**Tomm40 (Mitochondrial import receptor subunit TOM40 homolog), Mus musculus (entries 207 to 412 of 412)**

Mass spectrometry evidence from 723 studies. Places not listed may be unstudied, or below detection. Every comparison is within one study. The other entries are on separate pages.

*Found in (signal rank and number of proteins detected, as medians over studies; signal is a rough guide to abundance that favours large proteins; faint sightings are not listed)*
- B cells — #1900 of 6000 (3 studies, 1400 to 3700)
- MEF cells — #1700 of 5100 (1 study)
- oocytes and preimplantation embryos — #1200 of 2600 (1 study)
- CLU177 cells — #1600 of 4100 (1 study)
- liver — #1700 of 5100 (77 studies, middle half 1400 to 2200)
- liver sinusoidal endothelial cells — #2000 of 6500 (1 study)
- circle of Willis — #1500 of 4000 (1 study)
- lung tumor-derived cells — #1100 of 2000 (1 study)
- morula — #1600 of 4300 (2 studies, 1400 to 1900)
- skeletal muscle — #1500 of 3600 (13 studies, middle half 1100 to 2000)
- Pfa1 cells — #1600 of 4100 (1 study)
- gastrocnemius muscle — #1500 of 3800 (4 studies, 860 to 2100)
- AML cells — #1900 of 5600 (1 study)
- hippocampal slice culture — #1000 of 1800 (1 study)
- reprogrammed hepatocytes — #1600 of 3800 (1 study)
- mesangial cells — #1500 of 3500 (1 study)
- preCFU-E bone marrow progenitors — #1700 of 4400 (1 study)
- superior mesenteric artery — #1300 of 2400 (1 study)
- kidney cortex — #1100 of 1700 (1 study)
- activated splenocytes — #1900 of 5000 (1 study)
- peritoneal exudate cells — #1800 of 4700 (1 study)
- naive CD4+ T cells — #1700 of 3800 (3 studies, 1700 to 2100)
- activated CD4+ T cells — #1900 of 4600 (2 studies, 1700 to 2000)
- Pfa1 embryonic fibroblasts — #1200 of 1900 (1 study)
- bone marrow-derived macrophages (Mus musculus with Mycobacterium avium) — #1300 of 2100 (1 study)
- 8-cell embryo — #1700 of 3900 (2 studies, 1300 to 2100)
- alveolar type 2 cells — #1700 of 3700 (1 study)
- glomerular endothelial cells — #1800 of 4000 (1 study)
- alveolar macrophages — #1800 of 4000 (1 study)
- oocytes — #1700 of 3600 (4 studies, 1200 to 1900)
- Ba/F3 cells — #2000 of 4900 (3 studies, 1000 to 2000)
- C2C12 myotubes — #1700 of 3700 (4 studies, 910 to 2200)
- nucleus accumbens — #1200 of 1900 (1 study)
- peritoneal mast cells — #2000 of 4700 (1 study)
- Hoxb8 progenitor cells — #2000 of 4800 (1 study)
- epididymal white adipose tissue — #2200 of 5500 (4 studies, 1100 to 2600)
- bone marrow neutrophils — #1900 of 4100 (2 studies)
- fetal liver HSPCs — #1800 of 3800 (1 study)
- back skin — #1800 of 3600 (1 study)
- lung — #2300 of 5800 (15 studies, middle half 1800 to 2700)
- forepaw — #1800 of 3500 (1 study)
- forebrain — #2700 of 7600 (1 study)
- spinal cord — #1800 of 3300 (3 studies, 940 to 2100)
- submandibular gland — #2000 of 3900 (1 study)
- aortic root — #1600 of 2400 (1 study)
- skin fibroblasts — #2300 of 5400 (1 study)
- mast cells — #2600 of 6600 (1 study)
- mIMCD-3 cells — #2300 of 5100 (2 studies, 1500 to 3100)
- lung neutrophils — #2100 of 4200 (1 study)
- muscle — #1900 of 3500 (1 study)
- cerebral microvessels — #1600 of 2300 (1 study)
- cortical GFP-negative cells — #2100 of 3900 (2 studies, 1900 to 2300)
- sublingual gland — #2100 of 3900 (1 study)
- skin — #1700 of 2600 (4 studies, 1200 to 2100)
- preMegE bone marrow progenitors — #2200 of 4200 (1 study)
- lung tumor — #2400 of 5000 (2 studies, 2300 to 2500)
- sciatic nerve — #2700 of 6400 (5 studies, 1600 to 3200)
- nucleus pulposus — #2300 of 4300 (1 study)
- quadriceps muscle — #2300 of 4000 (3 studies, 1200 to 2500)
- subcutaneous white adipose tissue — #2900 of 6100 (3 studies, 1600 to 3100)
- MII oocytes — #2700 of 5200 (2 studies, 2400 to 3000)
- aorta — #2500 of 4400 (3 studies, 1600 to 2600)
- liver endothelial cells — #2400 of 4100 (1 study)
- neocortex — #2800 of 5100 (1 study)
- hippocampal CA pyramidal cell layer — #2400 of 3800 (1 study)
- iKras PDAC cells — #2900 of 5100 (1 study)
- late 1-cell embryo — #2900 of 5200 (2 studies, 2800 to 3000)
- MH22a cells — #3200 of 6300 (1 study)
- olfactory bulb — #2800 of 4800 (2 studies, 1100 to 4400)
- late 2-cell embryo — #3000 of 5200 (2 studies, 2800 to 3200)
- lung fibroblasts — #3500 of 7100 (1 study)
- blood basophils — #2600 of 3700 (1 study)
- femur — #3500 of 6200 (1 study)
- frontal cortex — #3300 of 5400 (2 studies, 2200 to 4400)
- kidney glomerulus — #4200 of 8800 (1 study)
- pelvis — #3600 of 6100 (1 study)
- mammary xenograft tumor (Homo sapiens with Mus musculus) — #4200 of 8100 (1 study)
- forearm bone — #3800 of 6400 (1 study)
- hippocampal graft (Homo sapiens with Mus musculus) — #5100 of 7600 (1 study)

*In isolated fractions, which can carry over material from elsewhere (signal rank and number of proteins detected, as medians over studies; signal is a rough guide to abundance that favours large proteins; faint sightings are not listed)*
- testis, extracellular vesicles — #41 of 500 (1 study)
- C2C12 cells, nucleus — #320 of 5800 (1 study)
- embryonic stem cells, nucleus — #350 of 6700 (1 study)
- spleen, integral membranes — #220 of 2200 (1 study)
- prefrontal cortex, synaptic membranes — #260 of 3100 (1 study)
- mesothelial cells, membranes — #460 of 6000 (1 study)
- heart, decellularized extracellular matrix — #330 of 2600 (1 study)
- kidney, extracted fraction — #320 of 2300 (1 study)
- embryonic fibroblasts, membranes — #410 of 3700 (1 study)
- bone marrow, membranes — #630 of 8500 (1 study)
- heart, membranes — #420 of 3800 (2 studies, 400 to 450)
- small intestinal epithelial cells, membranes — #550 of 6400 (1 study)
- heart, integral membranes — #230 of 1100 (1 study)
- heart, mitochondria — #260 of 1300 (4 studies, 210 to 290)
- intestinal organoids, mitochondria — #370 of 2700 (1 study)
- hippocampus, synaptic membranes — #390 of 2900 (1 study)
- hippocampus, autophagic vesicles — #320 of 1800 (1 study)
- striatum, synaptic membranes — #400 of 2700 (2 studies, 290 to 500)
- retina, membranes — #260 of 1100 (1 study)
- embryonic stem cells, cell surface — #280 of 1000 (1 study)
- brown adipocytes, mitochondria — #540 of 3200 (1 study)
- cerebral cortex, synaptosomes — #770 of 6400 (2 studies, 470 to 1100)
- brown adipose tissue, mitochondria — #510 of 2700 (2 studies, 360 to 670)
- lung, integral membranes — #460 of 2200 (1 study)
- hippocampus, synaptosomes — #730 of 4800 (5 studies, 510 to 1400)
- brain microvessels, microvascular fragments — #1000 of 9100 (1 study)
- cerebellum, synaptic membranes — #590 of 3000 (1 study)
- synaptosomes — #600 of 3000 (1 study)
- intestine, integral membranes — #490 of 1900 (1 study)
- kidney, integral membranes — #470 of 1700 (1 study)
- neocortex, polysomes — #500 of 2000 (1 study)
- spinal cord, insoluble fraction — #690 of 3800 (1 study)
- kidney, mitochondria — #450 of 1600 (1 study)
- inferior colliculus, synaptosome-enriched P2 fraction — #820 of 4700 (1 study)
- frontal cortex, synaptosomes — #700 of 3000 (1 study)
- striatum, synaptosomes — #1200 of 7800 (1 study)
- brain, mitochondria — #660 of 2400 (3 studies, 280 to 690)
- E0771 LM2 cells, plasma membrane — #800 of 3300 (1 study)
- GT1-7 cells, light organelle pellet — #830 of 3500 (1 study)
- cortical neuron soma, soma — #1100 of 5800 (1 study)
- hepatic stellate cells, membranes — #900 of 3900 (1 study)
- RAW264.7 cells, phagosomes — #790 of 2800 (1 study)
- retina photoreceptor segments, photoreceptor segments — #880 of 3000 (1 study)
- brain, membranes — #1000 of 3900 (3 studies, 680 to 1200)
- stem cells, chromatin — #1100 of 4300 (1 study)
- pancreas, soluble fraction — #1100 of 4000 (1 study)
- pluripotent stem cells, chromatin — #1300 of 5600 (1 study)
- cerebral cortex, synaptoneurosomes — #1600 of 8600 (1 study)
- cortical neuron neurites, neurites — #1300 of 4500 (1 study)
- liver, cytoplasm — #1700 of 6600 (1 study)

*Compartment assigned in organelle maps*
- mitochondrion — cortical neurons, primary neurons, kidney, liver, tibialis anterior muscle, E14TG2a cells, RAW264.7 cells

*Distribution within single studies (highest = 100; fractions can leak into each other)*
- kidney 100, thymus 48, spleen 41, lung 30
- blastocyst 100, morula 43, 8-cell embryo 37, MII oocytes 28, down to 4-cell embryo 21
- BV-2 cells 100, cultured microglia 33, microglia 11
- heart 100, small intestine 98, stomach 82, spleen 66, down to skeletal muscle 29
- dorsal spinal cord 100, dorsal root ganglion 82, paw skin 66, sciatic nerve 26
- fractions of neural stem cells: whole 100, nucleus 77, cytosol 47
- fractions of 4T1 cells: motile vesicles 100, blebbisomes 52, 2800 g pellet 47, large extracellular vesicles 9, down to small extracellular vesicles 1

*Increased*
- 8-cell embryo vs 4-cell embryo — mouse oocytes and preimplantation embryos — 1.5x (n=3)
- LPS + IL-4 stimulation vs naive — primary B cells from mouse lymph nodes, activated in culture — 1.7x (n=3)
- activated vs naive — primary B cells from mouse lymph nodes — 1.8x (n=3)
- anti-IgM (40 h) vs naive — B cells purified from lymph nodes of adult C57BL/6 mice — 1.7x (n=3)
- anti-IgM + anti-CD40 (40 h) vs naive — B cells purified from lymph nodes of adult C57BL/6 mice — 2.1x (n=3)
- anti-IgM + anti-CD40 + IL-4 (40 h) vs naive — B cells purified from lymph nodes of adult C57BL/6 mice — 1.8x (n=3)
- blastocyst vs full-grown oocyte — blastocysts from C57BL/6J female x PWK/PhJ male mice, cultured in vitro from 8-cell embryos vs full-grown oocytes of C57BL/6J female mice — 2.6x (n=2)
- cold (6 °C) for 24 h vs thermoneutrality (30 °C) — crude mitochondrial fraction from brown adipose tissue of adult mice — 1.7x (n=3)
- cold (6 °C) for 3 days vs thermoneutrality (30 °C) — crude mitochondrial fraction from brown adipose tissue of adult mice — 2x (n=3)
- cold (6 °C) for 7 days vs thermoneutrality (30 °C) — crude mitochondrial fraction from brown adipose tissue of adult mice — 2.6x (n=3)
- 12 weeks high-fat diet vs chow diet, in wild type — brown adipose tissue of mice — 1.5x (n=4)
- Zbed6 knockout vs wild type — C2C12 mouse myoblast cells — 1.7x
- sorafenib vs DMSO — C2C12 mouse myotubes — 2.5x (n=3)
- CD3/CD28 activation for 24 h vs non-stimulated, empty vector — primary CD4+ T cells from mice transduced with an empty vector — 1.9x (n=4)
- CD3/CD28 activation for 48 h vs non-stimulated, empty vector — primary CD4+ T cells from mice transduced with an empty vector — 2.2x (n=4)
- DSS colitis day 80 vs healthy — decellularized extracellular matrix of colon from mice — 2.7x (n=5)
- CYLD-deficient vs wild-type, day 3 of reprogramming — mouse embryonic fibroblasts and early iPSC colonies during reprogramming with Yamanaka factors — 1.7x (n=3)
- CYLD-deficient vs wild-type, day 4 of reprogramming — mouse embryonic fibroblasts and early iPSC colonies during reprogramming with Yamanaka factors — 1.6x (n=3)
- COX10 knockout vs wild type — gastrocnemius muscle of adult male mice — 1.6x (n=3)
- 48 h vs 0 h — mouse embryonic stem cell-derived gastruloids — 1.6x (n=3)
- 72 h vs 0 h — mouse embryonic stem cell-derived gastruloids — 1.6x (n=3)
- Polrmt knockout vs control — Percoll-purified mitochondria from hearts of mice — 1.6x (n=9)
- day 4 neutrophils vs day 0 progenitors, control cells — neutrophils differentiated from mouse Hoxb8 cells for 4 days vs mouse Hoxb8 cell-derived progenitors, before differentiation — 2.2x (n=3)
- 4 weeks vs 1 week of age — kidney of C57BL/6J mice — 1.5x (n=10)
- DEN-induced tumor vs saline-treated liver — mitochondria isolated from liver of adult C3H/HeJ mice — 2.1x (n=8)
- IMT vs vehicle, both on a chow diet — ultrapure mitochondria isolated from liver of adult male C57BL/6N mice on a chow diet — 1.5x (n=3)
- liver-specific Lonp1 knockout vs wild type — liver of mice — 2.9x (n=3)
- bleomycin vs saline, in Vcan heterozygous mice — lung tissue of mice — 2x (n=3)
- 24 h activation with anti-CD3/CD28 vs resting, young mice — naive CD4+ T cells purified from spleens of mice — 2x (n=3)
- cold (5 °C) vs thermoneutral (30 °C), 3 weeks — subcutaneous white adipose tissue of male C57BL/6J mice — 2x (n=5)
- Mov10l1 conditional knockout vs littermate control — testes of adult mice — 1.6x (n=5)
- NHWD870 (4 mg/kg, 3 weeks) vs untreated — testis of six-week-old male C57 mice — 1.3x (n=3)
- 5% protein vs 20% protein diet, both high-carbohydrate, wild type — white adipose tissue of mice — 1.7x (n=4)

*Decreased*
- insulin glargine vs vehicle, in Atm knockout — cerebellum of adult mice — 1.8x (n=3)
- DSS-induced colitis vs healthy control — colon of adult C57BL/6 mice — 1.5x (n=2)
- Usp30 knockout vs wild type, IL-2 maintained — in vitro activated cytotoxic T lymphocytes from mouse, maintained in IL-2 — 4.1x (n=4)
- Usp30 knockout vs wild type, both restimulated with anti-CD3 for 4.5 h — in vitro activated cytotoxic T lymphocytes from mouse, maintained in IL-2 — 4.1x (n=4)
- Usp30 knockout vs wild type, both restimulated with anti-CD3 for 4.5 h plus cycloheximide — in vitro activated cytotoxic T lymphocytes from mouse, maintained in IL-2 — 5.3x (n=4)
- heterozygous Chchd10 mutant knock-in vs wild type — heart tissue of mice — 1.8x (n=4)
- Pam3CSK4 (100 ng/mL, 6 h) vs untreated — immortalized bone-marrow-derived macrophages from mice — 2.6x (n=3)
- extracellular Kdo2-lipid A (1 ng/mL, 24 h) vs untreated — immortalized bone-marrow-derived macrophages from mice — 2.9x (n=3)
- Pam3CSK4 priming then transfected lipid IVa vs untreated — immortalized bone-marrow-derived macrophages from mice — 4.3x (n=3)
- unilateral ureteral obstruction vs sham operation — kidney of adult mice — 2.2x (n=5)
- advanced NASH (fibrotic) vs normal — liver of mice — 1.6x (n=8)
- obese-mouse adipocyte EVs (ultracentrifugation) vs vehicle — SILAC heavy-labelled mouse MIN6 insulinoma cells — 1.7x (n=4)
- valinomycin vs vehicle — mouse NIH-3T3 fibroblasts — 1.6x (n=3)
- postnatal day 5 vs day 2 — oocytes isolated from mouse ovaries — 1.5x (n=6)
- postnatal day 15 vs day 10 — oocytes isolated from mouse ovaries — 1.6x (n=6)
- 14-week-old vs 4-week-old females — sciatic nerve of C57BL/6J mice — 1.7x (n=3)

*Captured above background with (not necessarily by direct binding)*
- Twinkle-K320E-APEX2 vs empty vector — APEX2 proximity-labelling streptavidin pull-downs from mouse C2C12 myoblasts — quantified only in K320E-APEX2 (n=3)
- Myc-BirA*-TRIM9 deltaRING pull-down vs Myc-BirA* alone — streptavidin pull-downs of biotinylated proteins from cultured mouse embryonic cortical neurons — 3.2x (n=2)
- RACK2 pull-down vs beads without RACK2, both with 10 uM KIKIC peptide — pull-downs with avidin beads from mouse liver lysate — 2.6x (n=2)
- gamma2-COP-ultraID pull-down vs Ago2-ultraID pull-down, mock-treated — streptavidin pull-downs from mouse P19 cells expressing gamma2-COP-ultraID vs streptavidin pull-downs from mouse P19 cells expressing ultraID-Ago2 — quantified only in gamma2-COP mock (n=3)

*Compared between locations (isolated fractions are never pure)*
- MoVes vs small EVs — extracellular vesicles from mouse 4T1 breast cancer cells — 350x higher (n=3)
- MoVes vs large EVs — extracellular vesicles from mouse 4T1 breast cancer cells — 9.3x higher (n=3)
- heart vs skeletal muscle mitochondria, fed — Mus musculus mitochondria — 2.2x higher (n=5)
- kidney vs liver, ZT7 — Mus musculus nuclear extract — 1.8x higher (n=3)
- kidney vs liver, ZT10 — Mus musculus nuclear extract — 1.8x higher (n=3)
- lung vs kidney — Mus musculus — 3.7x lower (n=3)
- lung vs liver, ZT10 — Mus musculus nuclear extract — 1.8x lower (n=3)
- nucleus vs cytosol — mouse neural stem cells — 1.6x higher (n=4)
- preCFU-E vs preMegE, both wild type — Mus musculus — 1.6x higher (n=3)
- outer nuclear layer vs photoreceptor segments, in control mice — Mus musculus — 14x lower (n=6)
- right atrium vs right ventricle — heart tissue of mice — 2x lower (n=3)
- epithelial cell-enriched fraction vs whole jejunum tissue — Mus musculus — 1.6x higher (n=9)
- TIS vs parental cell lysate — Mus musculus T-cell blasts — 2x lower (n=3)
- exosomes vs parental cell lysate — Mus musculus T-cell blasts — 23x lower (n=3)
- TIS vs parental cell lysate — Mus musculus T-cell blasts — 14x lower (n=3)
- exosomes vs parental cell lysate — Mus musculus T-cell blasts — 3.3x lower (n=3)